**PRPF8 Pre-mRNA processing factor 8 in Chlorocebus sabaeus**

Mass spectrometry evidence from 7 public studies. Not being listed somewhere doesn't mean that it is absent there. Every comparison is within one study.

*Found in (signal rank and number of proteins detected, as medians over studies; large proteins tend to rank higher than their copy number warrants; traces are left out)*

  Vero E6 cells — #290 of 5100 (2 studies, 28 to 560)
  Vero E6 cells (Chlorocebus sabaeus with Severe acute respiratory syndrome coronavirus 2) — #320 of 2900 (6 studies, 35 to 690)
  COS-7 cells — #640 of 7900 (1 study)